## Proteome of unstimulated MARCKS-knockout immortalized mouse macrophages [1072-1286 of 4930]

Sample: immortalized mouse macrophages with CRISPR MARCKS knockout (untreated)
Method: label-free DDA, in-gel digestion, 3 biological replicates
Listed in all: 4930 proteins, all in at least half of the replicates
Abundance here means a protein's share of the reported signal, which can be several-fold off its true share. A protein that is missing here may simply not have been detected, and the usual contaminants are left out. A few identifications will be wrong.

Gene	Protein id	Description	Amount (ppm)
Suclg1	Q9WUM5	Succinate--CoA ligase [ADP/GDP-forming] subunit alpha, mitochondrial	150
Dnajb11	Q99KV1	DnaJ homolog subfamily B member 11	150
Clic4	Q9QYB1	Chloride intracellular channel protein 4	150
Nckap1l	Q8K1X4	Nck-associated protein 1-like	150
Rab8b	P61028	Ras-related protein Rab-8B	150
Rab1b	Q9D1G1	Ras-related protein Rab-1B	150
Ap1g1	P22892	AP-1 complex subunit gamma-1	150
Nvl	Q9DBY8	Nuclear valosin-containing protein-like	150
Adk	P55264	Adenosine kinase	150
RTRAF	Q9CQE8	RNA transcription, translation and transport factor protein	140
Erp44	Q9D1Q6	Endoplasmic reticulum resident protein 44	140
Vps45	P97390	Vacuolar protein sorting-associated protein 45	140
Rplp1	P47955	Large ribosomal subunit protein P1	140
Dek	Q7TNV0	Protein DEK	140
Osbpl8	B9EJ86	Oxysterol-binding protein-related protein 8	140
Smu1	Q3UKJ7	WD40 repeat-containing protein SMU1	140
Rpl32	P62911	Large ribosomal subunit protein eL32	140
Ercc6l	Q8BHK9	DNA excision repair protein ERCC-6-like	140
Ubqln1	Q8R317	Ubiquilin-1	140
Camk2d	Q6PHZ2	Calcium/calmodulin-dependent protein kinase type II subunit delta	140
Gnas	P63094	Guanine nucleotide-binding protein G(s) subunit alpha isoforms short	140
Nt5c2	Q3V1L4	Cytosolic purine 5'-nucleotidase	140
Gfus	P23591	GDP-L-fucose synthase	140
Srprb	P47758	Signal recognition particle receptor subunit beta	140
Asah1	Q9WV54	Acid ceramidase	140
Eea1	Q8BL66	Early endosome antigen 1	140
Psmd5	Q8BJY1	26S proteasome non-ATPase regulatory subunit 5	140
Nsdhl	Q9R1J0	Sterol-4-alpha-carboxylate 3-dehydrogenase, decarboxylating	140
Sec23b	Q9D662	Protein transport protein Sec23B	140
Mrpl48	Q8JZS9	Large ribosomal subunit protein mL48	140
Ahcyl1	Q80SW1	S-adenosylhomocysteine hydrolase-like protein 1	140
Cox5a	P12787	Cytochrome c oxidase subunit 5A, mitochondrial	140
Dock8	Q8C147	Dedicator of cytokinesis protein 8	140
Khdrbs1	Q60749	KH domain-containing, RNA-binding, signal transduction-associated protein 1	140
Arhgap1	Q5FWK3	Rho GTPase-activating protein 1	140
C1qb	P14106	Complement C1q subcomponent subunit B	140
Slk	O54988	STE20-like serine/threonine-protein kinase	140
Bin2	D3Z6Q9	Bridging integrator 2	140
Itgb1	P09055	Integrin beta-1	140
Snx6	Q6P8X1	Sorting nexin-6	140
Acadm	P45952	Medium-chain specific acyl-CoA dehydrogenase, mitochondrial	140
Gps1	Q99LD4	COP9 signalosome complex subunit 1	140
Nudt5	Q9JKX6	ADP-sugar pyrophosphatase	140
Sart3	Q9JLI8	Spliceosome associated factor 3, U4/U6 recycling protein	140
Ptma	P26350	Prothymosin alpha	140
Syk	P48025	Tyrosine-protein kinase SYK	140
Akap8	Q9DBR0	A-kinase anchor protein 8	140
Snrpd3	P62320	Small nuclear ribonucleoprotein Sm D3	140
Scp2	P32020	Sterol carrier protein 2	140
Eci1	P42125	Enoyl-CoA delta isomerase 1, mitochondrial	140
Gapvd1	Q6PAR5	GTPase-activating protein and VPS9 domain-containing protein 1	140
Nup107	Q8BH74	Nuclear pore complex protein Nup107	140
Pdcl3	Q8BVF2	Phosducin-like protein 3	140
Cnot9	Q9JKY0	CCR4-NOT transcription complex subunit 9	140
Csk	P41241	Tyrosine-protein kinase CSK	140
Ddx51	Q6P9R1	ATP-dependent RNA helicase DDX51	140
Pls3	Q99K51	Plastin-3	140
Camk1	Q91YS8	Calcium/calmodulin-dependent protein kinase type 1	140
Tbcb	Q9D1E6	Tubulin-folding cofactor B	140
Idh3g	P70404	Isocitrate dehydrogenase [NAD] subunit gamma 1, mitochondrial	140
Xdh	Q00519	Xanthine dehydrogenase/oxidase	140
Nifk	Q91VE6	MKI67 FHA domain-interacting nucleolar phosphoprotein	130
Tmed9	Q99KF1	Transmembrane emp24 domain-containing protein 9	130
Nmt1	O70310	Glycylpeptide N-tetradecanoyltransferase 1	130
Plaa	P27612	Phospholipase A-2-activating protein	130
Tpp1	O89023	Tripeptidyl-peptidase 1	130
Dad1	P61804	Dolichyl-diphosphooligosaccharide--protein glycosyltransferase subunit DAD1	130
Arhgap25	Q8BYW1	Rho GTPase-activating protein 25	130
Mthfd2	P18155	Bifunctional methylenetetrahydrofolate dehydrogenase/cyclohydrolase, mitochondrial	130
Ndufa10	Q99LC3	NADH dehydrogenase [ubiquinone] 1 alpha subcomplex subunit 10, mitochondrial	130
Emc1	Q8C7X2	ER membrane protein complex subunit 1	130
Gfpt1	P47856	Glutamine--fructose-6-phosphate aminotransferase [isomerizing] 1	130
Gmppb	Q8BTZ7	Mannose-1-phosphate guanylyltransferase catalytic subunit beta	130
Commd3	Q63829	COMM domain-containing protein 3	130
Fkbp11	Q9D1M7	Peptidyl-prolyl cis-trans isomerase FKBP11	130
Dnajc17	Q91WT4	DnaJ homolog subfamily C member 17	130
Supt6h	Q62383	Transcription elongation factor SPT6	130
Fam50a	Q9WV03	Protein FAM50A	130
Hat1	Q8BY71	Histone acetyltransferase type B catalytic subunit	130
Rheb	Q921J2	GTP-binding protein Rheb	130
Dnpep	Q9Z2W0	Aspartyl aminopeptidase	130
Pld4	Q8BG07	5'-3' exonuclease PLD4	130
Larp7	Q05CL8	La-related protein 7	130
Timm44	O35857	Mitochondrial import inner membrane translocase subunit TIM44	130
Cdc5l	Q6A068	Cell division cycle 5-like protein	130
Ostf1	Q62422	Osteoclast-stimulating factor 1	130
Drg2	Q9QXB9	Developmentally-regulated GTP-binding protein 2	130
Rpl36	P47964	Large ribosomal subunit protein eL36	130
Uqcrb	Q9D855	Cytochrome b-c1 complex subunit 7	130
Mvd	Q99JF5	Diphosphomevalonate decarboxylase	130
Dbi	P31786	Acyl-CoA-binding protein	130
Ptgr1	Q91YR9	Prostaglandin reductase 1	130
Pdxdc1	Q99K01	Pyridoxal-dependent decarboxylase domain-containing protein 1	130
Xrcc6	P23475	X-ray repair cross-complementing protein 6	130
Rsu1	Q01730	Ras suppressor protein 1	130
Tsn	Q62348	Translin	130
Ube2m	P61082	NEDD8-conjugating enzyme Ubc12	130
Pcbd2	Q9CZL5	Pterin-4-alpha-carbinolamine dehydratase 2	130
Otulin	Q3UCV8	Ubiquitin thioesterase otulin	130
Srp68	Q8BMA6	Signal recognition particle subunit SRP68	130
Apool	Q78IK4	MICOS complex subunit Mic27	130
Dctn2	Q99KJ8	Dynactin subunit 2	130
Itgav	P43406	Integrin alpha-V	130
Acin1	Q9JIX8	Apoptotic chromatin condensation inducer in the nucleus	130
Ptgs1	P22437	Prostaglandin G/H synthase 1	130
Acadvl	P50544	Very long-chain specific acyl-CoA dehydrogenase, mitochondrial	130
Atad3a	Q925I1	ATPase family AAA domain-containing protein 3A	130
Ybx3	Q9JKB3	Y-box-binding protein 3	130
Hip1	Q8VD75	Huntingtin-interacting protein 1	130
Ddx39a	Q8VDW0	ATP-dependent RNA helicase DDX39A	130
Acad9	Q8JZN5	Complex I assembly factor ACAD9, mitochondrial	120
Stx8	O88983	Syntaxin-8	120
Lima1	Q9ERG0	LIM domain and actin-binding protein 1	120
Dnajc7	Q9QYI3	DnaJ homolog subfamily C member 7	120
Mycbp2	Q7TPH6	E3 ubiquitin-protein ligase MYCBP2	120
Ralb	Q9JIW9	Ras-related protein Ral-B	120
Polr2a	P08775	DNA-directed RNA polymerase II subunit RPB1	120
Apeh	Q8R146	Acylamino-acid-releasing enzyme	120
Tcea1	P10711	Transcription elongation factor A protein 1	120
Pycard	Q9EPB4	Apoptosis-associated speck-like protein containing a CARD	120
Cnot10	Q8BH15	CCR4-NOT transcription complex subunit 10	120
Acsl4	Q9QUJ7	Long-chain-fatty-acid--CoA ligase 4	120
Raver1	Q9CW46	Ribonucleoprotein PTB-binding 1	120
Supt5h	O55201	Transcription elongation factor SPT5	120
Rhog	P84096	Rho-related GTP-binding protein RhoG	120
Heatr3	Q8BQM4	HEAT repeat-containing protein 3	120
Elp3	Q9CZX0	Elongator complex protein 3	120
Hspa14	Q99M31	Heat shock 70 kDa protein 14	120
Tpx2	A2APB8	Targeting protein for Xklp2	120
Rabep2	Q91WG2	Rab GTPase-binding effector protein 2	120
Mta3	Q924K8	Metastasis-associated protein MTA3	120
Gaa	P70699	Lysosomal alpha-glucosidase	120
Ftsj3	Q9DBE9	pre-rRNA 2'-O-ribose RNA methyltransferase FTSJ3	120
Wdr43	Q6ZQL4	WD repeat-containing protein 43	120
Cybb	Q61093	NADPH oxidase 2	120
Arrb2	Q91YI4	Beta-arrestin-2	120
Uqcrfs1	Q9CR68	Cytochrome b-c1 complex subunit Rieske, mitochondrial	120
Atp5mg	Q9CPQ8	ATP synthase F(0) complex subunit g, mitochondrial	120
Cops5	O35864	COP9 signalosome complex subunit 5	120
Ptcd3	Q14C51	Small ribosomal subunit protein mS39	120
Atp2b1	G5E829	Plasma membrane calcium-transporting ATPase 1	120
Hectd1	Q69ZR2	E3 ubiquitin-protein ligase HECTD1	120
Soat1	Q61263	Sterol O-acyltransferase 1	120
Nucb1	Q02819	Nucleobindin-1	120
Fcgr1	P26151	High affinity immunoglobulin gamma Fc receptor I	120
Gmfb	Q9CQI3	Glia maturation factor beta	120
Erh	P84089	Enhancer of rudimentary homolog	120
Tsr1	Q5SWD9	Pre-rRNA-processing protein TSR1 homolog	120
Cab39	Q06138	Calcium-binding protein 39	120
Smarcc1	P97496	SWI/SNF complex subunit SMARCC1	120
Trip12	G5E870	E3 ubiquitin-protein ligase TRIP12	120
Hmgcs1	Q8JZK9	Hydroxymethylglutaryl-CoA synthase, cytoplasmic	120
Acsf2	Q8VCW8	Medium-chain acyl-CoA ligase ACSF2, mitochondrial	120
Stoml2	Q99JB2	Stomatin-like protein 2, mitochondrial	120
Atp5me	Q06185	ATP synthase F(0) complex subunit e, mitochondrial	120
Rbis	Q0VG62	Ribosomal biogenesis factor	120
Srsf5	O35326	Serine/arginine-rich splicing factor 5	120
Bsdc1	Q80Y55	BSD domain-containing protein 1	120
Cbr2	P08074	Carbonyl reductase [NADPH] 2	120
Was	P70315	Actin nucleation-promoting factor WAS	120
Cd2ap	Q9JLQ0	CD2-associated protein	120
Casp1	P29452	Caspase-1	120
Snw1	Q9CSN1	SNW domain-containing protein 1	120
Psip1	Q99JF8	PC4 and SFRS1-interacting protein	120
Stxbp2	Q64324	Syntaxin-binding protein 2	120
Arpc5l	Q9D898	Actin-related protein 2/3 complex subunit 5-like protein	120
Mars2	Q499X9	Methionine--tRNA ligase, mitochondrial	120
Txlna	Q6PAM1	Alpha-taxilin	120
Cul1	Q9WTX6	Cullin-1	120
Pdha1	P35486	Pyruvate dehydrogenase E1 component subunit alpha, somatic form, mitochondrial	120
Ptpmt1	Q66GT5	Phosphatidylglycerophosphatase and protein-tyrosine phosphatase 1	120
Arhgef2	Q60875	Rho guanine nucleotide exchange factor 2	120
Ranbp3	Q9CT10	Ran-binding protein 3	120
Amdhd2	Q8JZV7	N-acetylglucosamine-6-phosphate deacetylase	120
Cops6	O88545	COP9 signalosome complex subunit 6	120
Bpnt1	Q9Z0S1	3'(2'),5'-bisphosphate nucleotidase 1	120
Ppp1cc	P63087	Serine/threonine-protein phosphatase PP1-gamma catalytic subunit	120
Lman1	Q9D0F3	Protein ERGIC-53	120
Hp1bp3	Q3TEA8	Heterochromatin protein 1-binding protein 3	120
Ndufs3	Q9DCT2	NADH dehydrogenase [ubiquinone] iron-sulfur protein 3, mitochondrial	120
Nle1	Q8VEJ4	Notchless protein homolog 1	120
Sec63	Q8VHE0	Translocation protein SEC63 homolog	120
Vps29	Q9QZ88	Vacuolar protein sorting-associated protein 29	110
Polr2b	Q8CFI7	DNA-directed RNA polymerase II subunit RPB2	110
Flii	Q9JJ28	Protein flightless-1 homolog	110
Eml4	Q3UMY5	Echinoderm microtubule-associated protein-like 4	110
Dpm1	O70152	Dolichol-phosphate mannosyltransferase subunit 1	110
Apobr	Q8VBT6	Apolipoprotein B receptor	110
Lig1	P37913	DNA ligase 1	110
Nub1	P54729	NEDD8 ultimate buster 1	110
Ddx49	Q4FZF3	Probable ATP-dependent RNA helicase DDX49	110
Arf4	P61750	ADP-ribosylation factor 4	110
Rbm27	Q5SFM8	RNA-binding protein 27	110
Mrps5	Q99N87	Small ribosomal subunit protein uS5m	110
Arglu1	Q3UL36	Arginine and glutamate-rich protein 1	110
Stat1	P42225	Signal transducer and activator of transcription 1	110
Vwa8	Q8CC88	von Willebrand factor A domain-containing protein 8	110
Purb	O35295	Transcriptional regulator protein Pur-beta	110
Ankfy1	Q810B6	Rabankyrin-5	110
Col3a1	P08121	Collagen alpha-1(III) chain	110
Kif22	Q3V300	Kinesin-like protein KIF22	110
Nif3l1	Q9EQ80	NIF3-like protein 1	110
Sugt1	Q9CX34	Protein SGT1 homolog	110
Cul3	Q9JLV5	Cullin-3	110
Akr7a2	Q8CG76	Aflatoxin B1 aldehyde reductase member 2	110
Dhfr	P00375	Dihydrofolate reductase	110
Mcmbp	Q8R3C0	Mini-chromosome maintenance complex-binding protein	110
Ppm1g	Q61074	Protein phosphatase 1G	110
Gpd2	Q64521	Glycerol-3-phosphate dehydrogenase, mitochondrial	110
Acp1	Q9D358	Low molecular weight phosphotyrosine protein phosphatase	110
Smarca4	Q3TKT4	SWI/SNF-related matrix-associated actin-dependent regulator of chromatin subfamily A member 4	110
Sarnp	Q9D1J3	SAP domain-containing ribonucleoprotein	110
Cpsf3	Q9QXK7	Cleavage and polyadenylation specificity factor subunit 3	110
Arhgef1	Q61210	Rho guanine nucleotide exchange factor 1	110
H2ac21	Q64522	Histone H2A type 2-B	110